PF3D7_0613800 AP2 domain transcription factor, putative in Plasmodium falciparum [C6KSY0]

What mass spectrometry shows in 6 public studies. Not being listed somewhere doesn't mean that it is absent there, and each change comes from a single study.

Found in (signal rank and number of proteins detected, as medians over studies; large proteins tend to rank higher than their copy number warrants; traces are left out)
gametocytes; #750 of 4300 (1 study)
cultured cells (Plasmodium falciparum with Homo sapiens); #1500 of 2600 (1 study)
cultured cells; #2000 of 3500 (1 study)
asexual blood stage (Plasmodium falciparum with Homo sapiens); #3800 of 5900 (1 study)

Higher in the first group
GD1 knockout vs wild type, day 3 — Plasmodium falciparum gametocytes in cultured human red blood cells — 1.7× (n=5)
GD1 knockout vs wild type, day 5 — Plasmodium falciparum gametocytes in cultured human red blood cells — 1.6× (n=5)

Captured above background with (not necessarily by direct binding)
PF3D7_1451200-GFP pull-down vs control beads — GFP-trap pull-downs from nuclear extract of mixed-stage asexual Plasmodium falciparum 3D7 parasites — 2.2× (n=4)
PfSAMS-GFP-BirA pull-down vs wild-type NF54 control pull-down — streptavidin pull-downs from schizont-stage Plasmodium falciparum NF54 parasites cultured in human erythrocytes — quantified only in PfSAMS BioID (n=3)